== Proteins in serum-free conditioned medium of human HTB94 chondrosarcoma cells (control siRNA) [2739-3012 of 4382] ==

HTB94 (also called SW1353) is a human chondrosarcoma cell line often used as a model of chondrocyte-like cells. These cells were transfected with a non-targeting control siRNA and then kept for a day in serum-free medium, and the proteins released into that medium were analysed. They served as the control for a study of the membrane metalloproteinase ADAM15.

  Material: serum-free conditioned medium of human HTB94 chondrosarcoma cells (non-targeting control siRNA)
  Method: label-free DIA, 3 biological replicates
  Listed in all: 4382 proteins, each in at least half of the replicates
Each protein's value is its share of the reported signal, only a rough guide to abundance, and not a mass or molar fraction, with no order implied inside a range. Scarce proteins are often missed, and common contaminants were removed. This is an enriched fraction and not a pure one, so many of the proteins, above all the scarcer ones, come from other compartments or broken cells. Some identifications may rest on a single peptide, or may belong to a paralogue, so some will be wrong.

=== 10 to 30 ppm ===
  AAGAB Alpha- and gamma-adaptin-binding protein p34	known location: cytoplasm and cytosol
  ABR Active breakpoint cluster region-related protein	known location: cell projection and dendritic spine
  ACAP2 Arf-GAP with coiled-coil, ANK repeat and PH domain-containing protein 2	known location: cell membrane and endosome membrane
  ACP2 Lysosomal acid phosphatase	known location: lysosome
  ACSF2 Medium-chain acyl-CoA ligase ACSF2, mitochondrial	known location: mitochondrion
  ACSL4 Long-chain-fatty-acid--CoA ligase 4	known location: mitochondrion and peroxisome
  ADNP Activity-dependent neuroprotector homeobox protein	known location: nucleus and chromosome
  ADPGK ADP-dependent glucokinase	known location: secreted
  AHCYL1 S-adenosylhomocysteine hydrolase-like protein 1	known location: endoplasmic reticulum and cytoplasm
  AKAP13 A-kinase anchor protein 13	known location: cytoplasm and cytosol
  AKAP8 A-kinase anchor protein 8	known location: nucleus and nucleolus
  ALDH1B1 Aldehyde dehydrogenase X, mitochondrial	known location: mitochondrion
  ANAPC7 Anaphase-promoting complex subunit 7	known location: cytoplasm and cytoskeleton
  ANKMY2 Ankyrin repeat and MYND domain-containing protein 2	known location: cell projection and cilium
  AP1S2 AP-1 complex subunit sigma-2	known location: Golgi and cytoplasmic vesicle membrane
  APOBEC3C DNA dC->dU-editing enzyme APOBEC-3C	known location: nucleus and cytoplasm
  ARG2 Arginase-2, mitochondrial	known location: mitochondrion
  ARGLU1 Arginine and glutamate-rich protein 1	known location: nucleus and chromosome
  ARHGEF2 Rho guanine nucleotide exchange factor 2	known location: cytoplasm and cytoskeleton
  ARL2BP ADP-ribosylation factor-like protein 2-binding protein	known location: cytoplasm and mitochondrion
  ASDURF ASNSD1 upstream open reading frame protein	known location: cytoplasm
  ATL3 Atlastin-3	known location: endoplasmic reticulum
  ATP6V1H V-type proton ATPase subunit H	known location: cytoplasmic vesicle and clathrin-coated vesicle membrane
  ATPAF2 ATP synthase mitochondrial F1 complex assembly factor 2	known location: mitochondrion
  B3GALT6 Beta-1,3-galactosyltransferase 6	known location: Golgi
  BAZ1B Tyrosine-protein kinase BAZ1B	known location: nucleus
  BCAR1 Breast cancer anti-estrogen resistance protein 1	known location: cell junction and focal adhesion
  BID BH3-interacting domain death agonist	known location: cytoplasm and mitochondrion
  BMS1 Ribosome biogenesis protein BMS1 homolog	known location: nucleus and nucleolus
  BPHL Serine hydrolase BPHL	known location: mitochondrion
  C5orf22 UPF0489 protein C5orf22
  CACTIN Splicing factor Cactin	known location: nucleus and cytoplasm
  CADM1 Cell adhesion molecule 1	known location: cell membrane and synapse
  CASP7 Caspase-7	known location: cytoplasm and cytosol
  CCDC126 Coiled-coil domain-containing protein 126	known location: secreted
  CCDC50 Coiled-coil domain-containing protein 50	known location: cytoplasm
  CD276 CD276 antigen	known location: membrane
  CD46 Membrane cofactor protein	known location: cytoplasmic vesicle and secretory vesicle
  CD99 CD99 antigen	known location: membrane
  CDC16 Cell division cycle protein 16 homolog	known location: cytoplasm and cytoskeleton
  CDC23 Cell division cycle protein 23 homolog
  CDK2 Cyclin-dependent kinase 2	known location: cytoplasm and cytoskeleton
  CDK5 Cyclin-dependent kinase 5	known location: cytoplasm and nucleus
  CDK7 Cyclin-dependent kinase 7	known location: nucleus and cytoplasm
  CERT1 Ceramide transfer protein	known location: cytoplasm and Golgi
  CETN2 Centrin-2	known location: cytoplasm and cytoskeleton
  CFDP1 Craniofacial development protein 1	known location: chromosome and centromere
  CHCHD2 Coiled-coil-helix-coiled-coil-helix domain-containing protein 2	known location: nucleus and mitochondrion
  CHGB Secretogranin-1	known location: secreted
  CHMP4A Charged multivesicular body protein 4a	known location: cytoplasmic vesicle membrane and late endosome membrane
  CLEC16A Protein CLEC16A	known location: endosome membrane and lysosome
  CLIC2 Chloride intracellular channel protein 2	known location: cytoplasm and membrane
  CMTR1 Cap-specific mRNA (nucleoside-2'-O-)-methyltransferase 1	known location: nucleus
  CNOT10 CCR4-NOT transcription complex subunit 10	known location: cytoplasm and nucleus
  CNOT11 CCR4-NOT transcription complex subunit 11	known location: cytoplasm and nucleus
  CNOT7 CCR4-NOT transcription complex subunit 7	known location: nucleus and cytoplasm
  COMMD10 COMM domain-containing protein 10	known location: cytoplasm and nucleus
  COMMD3 COMM domain-containing protein 3	known location: cytoplasm and nucleus
  COPZ2 Coatomer subunit zeta-2	known location: cytoplasm and endoplasmic reticulum
  COX4I1 Cytochrome c oxidase subunit 4 isoform 1, mitochondrial	known location: mitochondrion
  COX5A Cytochrome c oxidase subunit 5A, mitochondrial	known location: mitochondrion
  COX7A2 Cytochrome c oxidase subunit 7A2, mitochondrial	known location: mitochondrion
  CPNE1 Copine-1	known location: nucleus and cytoplasm
  CRLF3 Cytokine receptor-like factor 3	known location: cytoplasm
  CUL4A Cullin-4A
  CWC22 Pre-mRNA-splicing factor CWC22 homolog	known location: nucleus
  DCN Decorin	known location: secreted and extracellular space
  DCTN5 Dynactin subunit 5	known location: cytoplasm and cytoskeleton
  DDOST Dolichyl-diphosphooligosaccharide--protein glycosyltransferase 48 kDa subunit	known location: endoplasmic reticulum
  DDX20 Probable ATP-dependent RNA helicase DDX20	known location: cytoplasm and nucleus
  DHX36 ATP-dependent DNA/RNA helicase DHX36	known location: nucleus and cytoplasm
  DIS3L2 DIS3-like exonuclease 2	known location: cytoplasm and p-body
  DNTTIP2 Deoxynucleotidyltransferase terminal-interacting protein 2	known location: nucleus and nucleolus
  DPP7 Dipeptidyl peptidase 2	known location: lysosome and cytoplasmic vesicle
  DST Dystonin	known location: cytoplasm and cytoskeleton
  DUSP12 Dual specificity protein phosphatase 12	known location: nucleus and cytoplasm
  EGFR Epidermal growth factor receptor	known location: cell membrane and endoplasmic reticulum
  EIF4E2 Eukaryotic translation initiation factor 4E type 2	known location: cytoplasm and p-body
  ELMO1 Engulfment and cell motility protein 1	known location: cytoplasm and cell membrane
  ELP3 Elongator complex protein 3	known location: cytoplasm and nucleus
  ENOSF1 Mitochondrial enolase superfamily member 1	known location: mitochondrion
  FADD FAS-associated death domain protein	known location: cytoplasm
  FAM91A1 Protein FAM91A1	known location: Golgi and cytoplasmic vesicle
  FAM98B Protein FAM98B	known location: nucleus and cytoplasm
  FDX1 Adrenodoxin, mitochondrial	known location: mitochondrion
  FGFBP3 Fibroblast growth factor-binding protein 3	known location: secreted
  FMR1 Fragile X messenger ribonucleoprotein 1	known location: cytoplasm and cytoplasmic ribonucleoprotein granule
  FN3KRP Ketosamine-3-kinase
  FTL Ferritin light chain	known location: cytoplasmic vesicle and autophagosome
  GIT1 ARF GTPase-activating protein GIT1	known location: cytoplasm and synapse
  GLYR1 Cytokine-like nuclear factor N-PAC	known location: nucleus and chromosome
  GMDS GDP-mannose 4,6 dehydratase
  GOLGA4 Golgin subfamily A member 4	known location: cytoplasm and Golgi
  GOLM2 Protein GOLM2	known location: membrane
  GOSR2 Golgi SNAP receptor complex member 2	known location: Golgi and endoplasmic reticulum
  GPC2 Glypican-2	known location: cell membrane and secreted
  GPN1 GPN-loop GTPase 1	known location: cytoplasm and nucleus
  GPN3 GPN-loop GTPase 3
  GSDME Gasdermin-E	known location: cell membrane and cytoplasm
  GSK3A Glycogen synthase kinase-3 alpha
  GTF2A1 Transcription initiation factor IIA subunit 1	known location: nucleus
  GTF2A2 Transcription initiation factor IIA subunit 2	known location: nucleus
  GTF2E1 General transcription factor IIE subunit 1	known location: nucleus
  HEATR3 HEAT repeat-containing protein 3
  HECTD1 E3 ubiquitin-protein ligase HECTD1
  HIRIP3 HIRA-interacting protein 3	known location: nucleus
  HNRNPLL Heterogeneous nuclear ribonucleoprotein L-like
  HOOK3 Protein Hook homolog 3	known location: cytoplasm and cytoskeleton
  HUWE1 E3 ubiquitin-protein ligase HUWE1	known location: cytoplasm and nucleus
  ICOSLG ICOS ligand	known location: cell membrane
  IFT27 Intraflagellar transport protein 27 homolog	known location: cell projection and cilium
  IGSF8 Immunoglobulin superfamily member 8	known location: cell membrane
  IKBKG NF-kappa-B essential modulator	known location: cytoplasm and nucleus
  IL11 Interleukin-11	known location: secreted
  ILK Scaffold protein ILK	known location: cell junction and focal adhesion
  IMMT MICOS complex subunit MIC60	known location: mitochondrion
  INTS1 Integrator complex subunit 1	known location: nucleus
  ITGAV Integrin alpha-V	known location: cell membrane and cell junction
  ITSN1 Intersectin-1	known location: endomembrane system and synapse
  IVD Isovaleryl-CoA dehydrogenase, mitochondrial	known location: mitochondrion
  KIFBP KIF-binding protein	known location: cytoplasm and cytoskeleton
  KITLG Kit ligand	known location: cell membrane and cytoplasm
  KNTC1 Kinetochore-associated protein 1	known location: cytoplasm and nucleus
  LAMB2 Laminin subunit beta-2	known location: secreted and extracellular space
  LRP8 Low-density lipoprotein receptor-related protein 8	known location: cell membrane and secreted
  LRSAM1 E3 ubiquitin-protein ligase LRSAM1	known location: cytoplasm
  LTBP3 Latent-transforming growth factor beta-binding protein 3	known location: secreted and extracellular space
  LTV1 Protein LTV1 homolog	known location: cytoplasm
  LYZ Lysozyme C	known location: secreted
  LZTFL1 Leucine zipper transcription factor-like protein 1	known location: cytoplasm
  MAP7D1 MAP7 domain-containing protein 1	known location: cytoplasm and cytoskeleton
  MAPRE2 Microtubule-associated protein RP/EB family member 2	known location: cytoplasm and cytoskeleton
  MARS2 Methionine--tRNA ligase, mitochondrial	known location: mitochondrion
  MECR Enoyl-[acyl-carrier-protein] reductase, mitochondrial	known location: mitochondrion and cytoplasm
  METTL1 tRNA (guanine-N(7)-)-methyltransferase	known location: nucleus
  METTL21A Protein N-lysine methyltransferase METTL21A	known location: cytoplasm
  MGME1 Mitochondrial genome maintenance exonuclease 1	known location: mitochondrion
  MIPEP Mitochondrial intermediate peptidase	known location: mitochondrion
  MLEC Malectin	known location: endoplasmic reticulum
  MLLT1 Protein ENL	known location: nucleus
  MMAB Corrinoid adenosyltransferase MMAB	known location: mitochondrion
  MMP1 Interstitial collagenase	known location: secreted and extracellular space
  MNAT1 CDK-activating kinase assembly factor MAT1	known location: nucleus
  MPG DNA-3-methyladenine glycosylase	known location: cytoplasm and mitochondrion
  MPP1 55 kDa erythrocyte membrane protein	known location: cell membrane and cell projection
  MRPS28 Small ribosomal subunit protein bS1m	known location: mitochondrion
  MTMR1 Phosphatidylinositol-3-phosphate phosphatase MTMR1	known location: cell membrane and cytoplasm
  MYBBP1A Myb-binding protein 1A	known location: cytoplasm and nucleus
  MYO18A Unconventional myosin-XVIIIa	known location: Golgi and cytoplasm
  MZT2B Mitotic-spindle organizing protein 2B	known location: cytoplasm and cytoskeleton
  NAGPA N-acetylglucosamine-1-phosphodiester alpha-N-acetylglucosaminidase	known location: Golgi
  NAXD ATP-dependent (S)-NAD(P)H-hydrate dehydratase	known location: mitochondrion
  NCOR2 Nuclear receptor corepressor 2	known location: nucleus
  NCS1 Neuronal calcium sensor 1	known location: Golgi and postsynaptic density
  NEDD4L E3 ubiquitin-protein ligase NEDD4-like	known location: cytoplasm and Golgi
  NELFCD Negative elongation factor C/D	known location: nucleus
  NHLRC2 NHL repeat-containing protein 2	known location: cytoplasm and cytosol
  NIFK MKI67 FHA domain-interacting nucleolar phosphoprotein	known location: nucleus and nucleolus
  NQO2 Ribosyldihydronicotinamide dehydrogenase [quinone]	known location: cytoplasm
  NRG2 Pro-neuregulin-2, membrane-bound isoform	known location: cell membrane and secreted
  NSUN2 RNA cytosine C(5)-methyltransferase NSUN2	known location: nucleus and nucleolus
  NSUN5 28S rRNA (cytosine-C(5))-methyltransferase	known location: nucleus and nucleolus
  NUDT15 Nucleotide triphosphate diphosphatase NUDT15
  NUDT16 U8 snoRNA-decapping enzyme	known location: nucleus and nucleoplasm
  OGT UDP-N-acetylglucosamine--peptide N-acetylglucosaminyltransferase 110 kDa subunit	known location: nucleus and cytoplasm
  PABPC3 Polyadenylate-binding protein 3	known location: cytoplasm
  PAIP2 Polyadenylate-binding protein-interacting protein 2	known location: cytoplasm
  PAK1 Serine/threonine-protein kinase PAK 1	known location: cytoplasm and cell junction
  PAPPA Pappalysin-1	known location: secreted
  PCDHGA6 Protocadherin gamma-A6	known location: cell membrane
  PCM1 Pericentriolar material 1 protein	known location: cytoplasm and cytoskeleton
  PDS5A Sister chromatid cohesion protein PDS5 homolog A	known location: nucleus
  PFN3 Profilin-3	known location: cytoplasm and cytoskeleton
  PLA2G3 Group 3 secretory phospholipase A2	known location: secreted and cell membrane
  POLR2F DNA-directed RNA polymerases I, II, and III subunit RPABC2	known location: nucleus and nucleolus
  POLR3D DNA-directed RNA polymerase III subunit RPC4	known location: nucleus
  POP1 Ribonucleases P/MRP protein subunit POP1	known location: nucleus and nucleolus
  PPP1R8 Nuclear inhibitor of protein phosphatase 1	known location: nucleus and cytoplasm
  PPP2R5C Serine/threonine-protein phosphatase 2A 56 kDa regulatory subunit gamma isoform	known location: nucleus and chromosome
  PRKAB1 5'-AMP-activated protein kinase subunit beta-1
  PRKAG1 5'-AMP-activated protein kinase subunit gamma-1
  PRKAR1B cAMP-dependent protein kinase type I-beta regulatory subunit	known location: cell membrane
  PSMG4 Proteasome assembly chaperone 4
  PTN Pleiotrophin	known location: secreted
  PYCR3 Pyrroline-5-carboxylate reductase 3	known location: cytoplasm
  QKI KH domain-containing RNA-binding protein QKI	known location: nucleus and cytoplasm
  RAB34 Ras-related protein Rab-34	known location: cytoplasm and Golgi
  RABEP1 Rab GTPase-binding effector protein 1	known location: cytoplasm and early endosome
  RALB Ras-related protein Ral-B	known location: cell membrane and midbody
  RAMAC RNA guanine-N7 methyltransferase activating subunit	known location: nucleus
  RBKS Ribokinase	known location: cytoplasm and nucleus
  RBMXL1 RNA binding motif protein, X-linked-like-1	known location: nucleus
  RCN2 Reticulocalbin-2	known location: endoplasmic reticulum
  RCOR1 REST corepressor 1	known location: nucleus
  RFC1 Replication factor C subunit 1	known location: nucleus
  RFNG Beta-1,3-N-acetylglucosaminyltransferase radical fringe	known location: Golgi
  RHEB GTP-binding protein Rheb	known location: endomembrane system and lysosome
  RHOG Rho-related GTP-binding protein RhoG	known location: cell membrane
  RNASEH2C Ribonuclease H2 subunit C	known location: nucleus
  RNF31 E3 ubiquitin-protein ligase RNF31	known location: cytoplasm
  ROBO1 Roundabout homolog 1	known location: cell membrane and cell projection
  RPN2 Dolichyl-diphosphooligosaccharide--protein glycosyltransferase subunit 2	known location: endoplasmic reticulum
  RRAGA Ras-related GTP-binding protein A	known location: cytoplasm and nucleus
  RRP8 Ribosomal RNA-processing protein 8	known location: nucleus and nucleolus
  RRS1 Ribosome biogenesis regulatory protein homolog	known location: nucleus and nucleolus
  SART1 U4/U6.U5 tri-snRNP-associated protein 1	known location: nucleus
  SCLY Selenocysteine lyase	known location: cytoplasm and cytosol
  SCO1 Protein SCO1 homolog, mitochondrial	known location: mitochondrion
  SCRN3 Secernin-3
  SEMA4D Semaphorin-4D	known location: cell membrane
  SFSWAP Splicing factor, suppressor of white-apricot homolog	known location: nucleus
  SH3GLB1 Endophilin-B1	known location: cytoplasm and Golgi
  SHC1 SHC-transforming protein 1	known location: cytoplasm and cell junction
  SIRPB1 Signal-regulatory protein beta-1	known location: cell membrane
  SLAIN2 SLAIN motif-containing protein 2	known location: cytoplasm and cytoskeleton
  SLAMF7 SLAM family member 7	known location: membrane
  SLC1A5 Neutral amino acid transporter B(0)	known location: cell membrane and melanosome
  SLC25A5 ADP/ATP translocase 2	known location: mitochondrion and membrane
  SLC4A1AP Kanadaptin	known location: nucleus and cytoplasm
  SMARCB1 SWI/SNF-related matrix-associated actin-dependent regulator of chromatin subfamily B member 1	known location: nucleus
  SMARCD1 SWI/SNF-related matrix-associated actin-dependent regulator of chromatin subfamily D member 1	known location: nucleus
  SMNDC1 Survival of motor neuron-related-splicing factor 30	known location: nucleus and cajal body
  SON Protein SON	known location: nucleus
  SPANXB1 Sperm protein associated with the nucleus on the X chromosome B1	known location: cytoplasm and nucleus
  SPANXD/SPANXC Sperm protein associated with the nucleus on the X chromosome D	known location: cytoplasm and nucleus
  SPART Spartin	known location: cytoplasm and midbody
  SRGAP1 SLIT-ROBO Rho GTPase-activating protein 1
  STAMBP STAM-binding protein	known location: nucleus and membrane
  STUB1 E3 ubiquitin-protein ligase CHIP	known location: cytoplasm and nucleus
  STX3 Syntaxin-3	known location: apical cell membrane and nucleus
  STX4 Syntaxin-4	known location: cell membrane and cell projection
  STX6 Syntaxin-6	known location: Golgi and recycling endosome membrane
  SUCLA2 Succinate--CoA ligase [ADP-forming] subunit beta, mitochondrial	known location: mitochondrion
  TAC3 Tachykinin-3	known location: secreted
  TACC1 Transforming acidic coiled-coil-containing protein 1	known location: cytoplasm and nucleus
  TAOK1 Serine/threonine-protein kinase TAO1	known location: cytoplasm
  TASOR Protein TASOR	known location: nucleus and chromosome
  TBC1D22A TBC1 domain family member 22A
  TBCEL Tubulin-specific chaperone cofactor E-like protein	known location: cytoplasm and cytoskeleton
  TGFB3 Transforming growth factor beta-3 proprotein	known location: secreted and extracellular space
  TGFBI Transforming growth factor-beta-induced protein ig-h3	known location: secreted and extracellular space
  TIMM44 Mitochondrial import inner membrane translocase subunit TIM44	known location: mitochondrion
  TMED7 Transmembrane emp24 domain-containing protein 7	known location: endoplasmic reticulum and Golgi
  TMED9 Transmembrane emp24 domain-containing protein 9	known location: endoplasmic reticulum and Golgi
  TMEM59 Transmembrane protein 59	known location: late endosome membrane and lysosome
  TOM1 Target of Myb1 membrane trafficking protein	known location: cytoplasm and endosome membrane
  TOM1L1 TOM1-like protein 1	known location: Golgi and endosome membrane
  TOR1AIP2 Torsin-1A-interacting protein 2	known location: endoplasmic reticulum and nucleus
  TOX4 TOX high mobility group box family member 4	known location: nucleus and chromosome
  TPRKB EKC/KEOPS complex subunit TPRKB	known location: cytoplasm and cytosol
  TRIM3 Tripartite motif-containing protein 3	known location: cytoplasm and early endosome
  TRIP12 E3 ubiquitin-protein ligase TRIP12	known location: nucleus and nucleoplasm
  TSC22D2 TSC22 domain family protein 2
  TSG101 Tumor susceptibility gene 101 protein	known location: cytoplasm and early endosome membrane
  TTC9C Tetratricopeptide repeat protein 9C
  U2SURP U2 snRNP-associated SURP motif-containing protein	known location: nucleus
  UBE2L6 Ubiquitin/ISG15-conjugating enzyme E2 L6
  UCK2 Uridine-cytidine kinase 2
  UTP14A U3 small nucleolar RNA-associated protein 14 homolog A	known location: nucleus and nucleolus
  UXT Protein UXT	known location: cytoplasm and nucleus
  VPS45 Vacuolar protein sorting-associated protein 45	known location: Golgi and endosome membrane
  VRK1 Serine/threonine-protein kinase VRK1	known location: nucleus and cytoplasm
  WDFY1 WD repeat and FYVE domain-containing protein 1	known location: early endosome
  WDHD1 WD repeat and HMG-box DNA-binding protein 1	known location: nucleus and nucleoplasm
  WDR18 WD repeat-containing protein 18	known location: nucleus and nucleolus
  WDR70 WD repeat-containing protein 70
  YLPM1 YLP motif-containing protein 1	known location: nucleus
  YOD1 Ubiquitin thioesterase OTU1	known location: cytoplasm
  YTHDF3 YTH domain-containing family protein 3	known location: cytoplasm and cytosol
  ZC3H18 Zinc finger CCCH domain-containing protein 18	known location: nucleus
  ZMYND8 MYND-type zinc finger-containing chromatin reader ZMYND8	known location: nucleus and chromosome
  ZNF800 Zinc finger protein 800	known location: nucleus
  ZW10 Centromere/kinetochore protein zw10 homolog	known location: cytoplasm and endoplasmic reticulum
  ZWILCH Protein zwilch homolog	known location: chromosome and centromere